**Proteins co-purifying with tagged human claudin-14 in dog MDCK-C7 kidney epithelial cells**

Human claudin-14 with an N-terminal yellow or cyan fluorescent protein tag was expressed in MDCK-C7 dog kidney epithelial cells and pulled down with an anti-GFP nanobody. The co-purifying proteins were measured by label-free mass spectrometry and compared with pull-downs of cytosolic GFP. Claudin-14 tightens the kidney's thick ascending limb against calcium and magnesium and is needed for hearing.

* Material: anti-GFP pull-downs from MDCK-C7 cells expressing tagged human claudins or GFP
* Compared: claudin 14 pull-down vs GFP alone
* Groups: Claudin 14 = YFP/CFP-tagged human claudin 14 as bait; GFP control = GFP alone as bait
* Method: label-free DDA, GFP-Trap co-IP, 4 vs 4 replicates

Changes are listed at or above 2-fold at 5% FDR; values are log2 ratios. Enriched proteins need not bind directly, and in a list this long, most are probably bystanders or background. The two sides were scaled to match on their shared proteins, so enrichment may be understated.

Of 1970 proteins tested, 144 were enriched.

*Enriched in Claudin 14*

| symbol | protein name | log2 fold change |
| --- | --- | --- |
| DNAJC3 | Uncharacterized protein | +4.9 |
| GAL3ST2 | Galactose-3-O-sulfotransferase 2 | +3.6 |
| ITGA3 | Integrin subunit alpha 3 | +3.0 |
| FZD6 | Frizzled-6 | +2.9 |
| TMEM30A | Cell cycle control protein | +2.7 |
| UQCRC2 | Ubiquinol-cytochrome c reductase core protein 2 | +2.7 |
| TOMM22 | Uncharacterized protein | +2.7 |
| ITM2B | Integral membrane protein 2B | +2.6 |
| HSPA5 | Uncharacterized protein | +2.4 |
| DGKE | Diacylglycerol kinase | +2.4 |
| EPCAM | Epithelial cell adhesion molecule | +2.4 |
| SLC25A12 | Solute carrier family 25 member 12 | +2.3 |
| UPK1B | Tetraspanin | +2.2 |
| ABCA8 | ATP binding cassette subfamily A member 8 | +2.2 |
| HSD3B7 | Hydroxy-delta-5-steroid dehydrogenase, 3 beta- and steroid delta-isomerase 7 | +2.1 |
| SLC25A1 | Solute carrier family 25 member 1 | +2.1 |
| TIMM21 | Translocase of inner mitochondrial membrane 21 | +2.1 |
| NDUFA9 | Uncharacterized protein | +2.0 |
| SFXN3 | Sideroflexin | +2.0 |
| DGAT1 | O-acyltransferase | +2.0 |
| SLC25A13 | Solute carrier family 25 member 13 | +1.9 |
| FADS3 | Fatty acid desaturase 3 | +1.8 |
| SLC12A4 | K-Cl cotransporter | +1.8 |
| VAMP5 | Vesicle associated membrane protein 5 | +1.8 |
| SLC3A2 | Uncharacterized protein | +1.8 |
| SEC11A | Signal peptidase complex catalytic subunit SEC11A | +1.8 |
| GLT8D1 | Glycosyltransferase 8 domain containing 1 | +1.7 |
| ENTPD3 | Ectonucleoside triphosphate diphosphohydrolase 3 | +1.7 |
| DHRS7B | Dehydrogenase/reductase 7B | +1.7 |
| ERLIN2 | ER lipid raft associated 2 | +1.7 |
| OS9 | OS9, endoplasmic reticulum lectin | +1.6 |
| LOC488767 | Uncharacterized protein | +1.6 |
| SLC25A11 | Solute carrier family 25 member 11 | +1.6 |
| ATRN | Attractin | +1.6 |
| VDAC2 | Voltage dependent anion channel 2 | +1.6 |
| OXA1L | OXA1L, mitochondrial inner membrane protein | +1.6 |
| SLC2A1 | Solute carrier family 2 member 1 | +1.6 |
| SLC7A11 | Solute carrier family 7 member 11 | +1.6 |
| LPGAT1 | Lysophosphatidylglycerol acyltransferase 1 | +1.6 |
| APOOL | MICOS complex subunit | +1.6 |
| J9NZZ6 | Uncharacterized protein | +1.5 |
| ITPR2 | Inositol 1,4,5-trisphosphate receptor type 2 | +1.5 |
| ATP6AP2 | ATPase H+ transporting accessory protein 2 | +1.5 |
| GPX8 | Glutathione peroxidase | +1.5 |
| SEL1L | Uncharacterized protein | +1.5 |
| DAAM1 | Dishevelled associated activator of morphogenesis 1 | +1.5 |
| RPUSD3 | RNA pseudouridylate synthase domain containing 3 | +1.5 |
| PTK7 | Uncharacterized protein | +1.4 |
| IFRD1 | Interferon related developmental regulator 1 | +1.4 |
| COX7A2L | Cytochrome c oxidase subunit 7A2 like | +1.4 |
| VPS45 | Vacuolar protein sorting 45 homolog | +1.4 |
| ABCD3 | ATP binding cassette subfamily D member 3 | +1.4 |
| ERN1 | Endoplasmic reticulum to nucleus signaling 1 | +1.4 |
| ACTN4 | Actinin alpha 4 | +1.4 |
| ERGIC3 | ERGIC and golgi 3 | +1.4 |
| SLC25A25 | Solute carrier family 25 member 25 | +1.4 |
| ANO10 | Anoctamin | +1.4 |
| DPM1 | Dolichyl-phosphate mannosyltransferase subunit 1, catalytic | +1.4 |
| EPHA2 | EPH receptor A2 | +1.4 |
| APP | Amyloid-beta A4 protein | +1.3 |
| MCU | Mitochondrial calcium uniporter | +1.3 |
| MBOAT7 | Membrane bound O-acyltransferase domain containing 7 | +1.3 |
| TIMM9 | Translocase of inner mitochondrial membrane 9 | +1.3 |
| RAP1B | Uncharacterized protein | +1.3 |
| RAP2B | RAP2B, member of RAS oncogene family | +1.3 |
| SEC61G | Protein transport protein Sec61 subunit gamma | +1.3 |
| SLC25A5 | Solute carrier family 25 member 5 | +1.3 |
| IMMT | MICOS complex subunit MIC60 | +1.3 |
| LRPAP1 | LDL receptor related protein associated protein 1 | +1.3 |
| SLC4A2 | Anion exchange protein | +1.3 |
| PDIA6 | Uncharacterized protein | +1.3 |
| TAX1BP1 | Tax1 binding protein 1 | +1.3 |
| LBR | Lamin B receptor | +1.3 |
| FAF2 | Fas associated factor family member 2 | +1.3 |
| FKBP10 | Peptidylprolyl isomerase | +1.2 |
| TIMM23B | Mitochondrial import inner membrane translocase subunit TIM23 | +1.2 |
| ERGIC1 | Endoplasmic reticulum-golgi intermediate compartment 1 | +1.2 |
| TIMM10 | Translocase of inner mitochondrial membrane 10 | +1.2 |
| OSBPL5 | Oxysterol-binding protein | +1.2 |
| VDAC3 | Voltage dependent anion channel 3 | +1.2 |
| STXBP2 | Syntaxin-binding protein 2 | +1.2 |
| ATAD1 | ATPase family, AAA domain containing 1 | +1.2 |
| ZFPL1 | Zinc finger protein like 1 | +1.2 |
| VDAC1 | Voltage dependent anion channel 1 | +1.2 |
| VAPA | VAMP associated protein A | +1.2 |
| COX18 | COX18, cytochrome c oxidase assembly factor | +1.2 |
| TIMM29 | Translocase of inner mitochondrial membrane 29 | +1.2 |
| SDF2 | Stromal cell derived factor 2 | +1.2 |
| SPINT1 | Serine peptidase inhibitor, Kunitz type 1 | +1.2 |
| UQCRB | Cytochrome b-c1 complex subunit 7 | +1.2 |
| PDHX | Dihydrolipoamide acetyltransferase component of pyruvate dehydrogenase complex | +1.2 |
| ERLEC1 | Endoplasmic reticulum lectin 1 | +1.2 |
| ANTXR2 | Anthrax toxin receptor | +1.2 |
| TGFBR1 | Receptor protein serine/threonine kinase | +1.2 |
| CYCS | Cytochrome c | +1.2 |
| RDH14 | Retinol dehydrogenase 14 | +1.1 |
| SPG7 | SPG7, paraplegin matrix AAA peptidase subunit | +1.1 |
| STOM | Stomatin | +1.1 |
| CLPP | ATP-dependent Clp protease proteolytic subunit | +1.1 |
| CANX | Calnexin | +1.1 |
| DERL2 | Derlin | +1.1 |
| M6PR | Mannose-6-phosphate receptor, cation dependent | +1.1 |
| PDIA3 | Protein disulfide-isomerase | +1.1 |
| ABCB10 | ATP binding cassette subfamily B member 10 | +1.1 |
| CPD | Carboxypeptidase D | +1.1 |
| SPCS2 | Signal peptidase complex subunit 2 | +1.1 |
| TMEM126B | Transmembrane protein 126B | +1.1 |
| ARL6IP6 | ADP ribosylation factor like GTPase 6 interacting protein 6 | +1.1 |
| HSD17B7 | Hydroxysteroid 17-beta dehydrogenase 7 | +1.1 |
| PNPLA7 | Patatin like phospholipase domain containing 7 | +1.1 |
| RNF5 | Ring finger protein 5 | +1.1 |
| CHCHD3 | MICOS complex subunit | +1.1 |
| DDX39B | Spliceosome RNA helicase DDX39B | +1.1 |
| LAMC2 | Laminin subunit gamma 2 | +1.1 |
| APMAP | Adipocyte plasma membrane associated protein | +1.0 |
| PTGS2 | Cyclooxygenase 2 | +1.0 |
| SOAT1 | O-acyltransferase | +1.0 |
| PRPF6 | Pre-mRNA processing factor 6 | +1.0 |
| PLEKHA5 | Pleckstrin homology domain containing A5 | +1.0 |
| BAG5 | BCL2 associated athanogene 5 | +1.0 |
| ITPR3 | Inositol 1,4,5-trisphosphate receptor type 3 | +1.0 |
| NDUFS8 | NADH:ubiquinone oxidoreductase core subunit S8 | +1.0 |
| RRAS2 | RAS related 2 | +1.0 |
| CDCP1 | CUB domain containing protein 1 | +1.0 |
| LRRC8A | Leucine rich repeat containing 8 VRAC subunit A | +1.0 |

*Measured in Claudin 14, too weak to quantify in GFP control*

| gene | name | replicates detected |
| --- | --- | --- |
| PIGX | Phosphatidylinositol glycan anchor biosynthesis class X | 4/4 |
| NCSTN | Nicastrin | 4/4 |
| ITFG1 | Integrin alpha FG-GAP repeat containing 1 | 4/4 |
| SCARB1 | Scavenger receptor class B member 1 | 4/4 |
| STX11 | Syntaxin 11 | 4/4 |
| HPN | Hepsin | 4/4 |
| SLC25A4 | Solute carrier family 25 member 4 | 4/4 |
| CEPT1 | Choline/ethanolamine phosphotransferase 1 | 4/4 |
| JAGN1 | Jagunal homolog 1 | 4/4 |
| TXNDC15 | Thioredoxin domain containing 15 | 4/4 |
| ST3GAL6 | ST3 beta-galactoside alpha-2,3-sialyltransferase 6 | 4/4 |
| OCIAD1 | OCIA domain containing 1 | 4/4 |
| E2RNF5 | Uncharacterized protein | 4/4 |
| CHMP6 | Charged multivesicular body protein 6 | 4/4 |
| SCO1 | SCO1, cytochrome c oxidase assembly protein | 4/4 |
| SGCB | Sarcoglycan beta | 4/4 |
| NDUFA6 | NADH:ubiquinone oxidoreductase subunit A6 | 4/4 |
| GPAA1 | Glycosylphosphatidylinositol anchor attachment 1 | 4/4 |
| PROM2 | Prominin 2 | 4/4 |

The ER chaperone DNAJC3 is the most enriched protein and BiP (HSPA5) is also raised, which suggests that the overexpressed bait is partly held in the ER. Epithelial surface proteins such as EPCAM and integrin alpha-3 are also raised. Claudin-14 itself was not reported among the quantified proteins, so capture of the bait cannot be confirmed directly.